Title: MAPT – Microtubule-associated protein, Sus scrofa

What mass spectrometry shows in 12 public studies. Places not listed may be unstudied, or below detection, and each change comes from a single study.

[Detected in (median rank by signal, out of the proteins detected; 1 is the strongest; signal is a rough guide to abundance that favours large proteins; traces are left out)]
  cerebral cortex  #110 of 4600 (1 study)
  caudate nucleus  #210 of 5100 (1 study)
  skeletal muscle  #100 of 780 (1 study)
  fermented sausage (Sus scrofa with Lactococcus lactis)  #780 of 1900 (1 study)
  skeletal muscle  #1000 of 3000 (1 study)
  pituitary gland  #1800 of 6400 (1 study)
  kidney  #1600 of 3300 (1 study)
  left ventricle  #2000 of 5000 (1 study)
  pancreas  #2900 of 6500 (2 studies, 2600 to 3200)
  anterior pituitary cells  #3000 of 6400 (1 study)
  right ventricle  #3100 of 5000 (1 study)
  longissimus dorsi muscle  #3200 of 5100 (1 study)
  right atrium  #3600 of 5200 (1 study)

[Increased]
  6 months vs 0 months old, large-body Lijiang pigs — longissimus dorsi muscle of large-body Lijiang pigs — 6.6-fold (n=3)
  6 months vs 0 months old, small-body Lijiang pigs — longissimus dorsi muscle of small-body Lijiang pigs — 6.5-fold (n=3)

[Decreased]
  storage at -2 C for 25 days vs fresh — exudate from pork longissimus lumborum muscle, peptides below 10 kDa — quantified only in fresh (n=3)
  storage at 4 C for 15 days vs fresh — exudate from pork longissimus lumborum muscle, peptides below 10 kDa — quantified only in fresh (n=3)
  Duchenne muscular dystrophy model (DMD exon 52 deletion) vs wild type — skeletal muscle (tibialis cranialis) of 3.5-month-old pigs — 1.7-fold (n=3)

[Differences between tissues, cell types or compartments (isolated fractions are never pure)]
  left atrium vs left ventricle — heart tissue biopsies of pigs — 5.6-fold lower (n=3)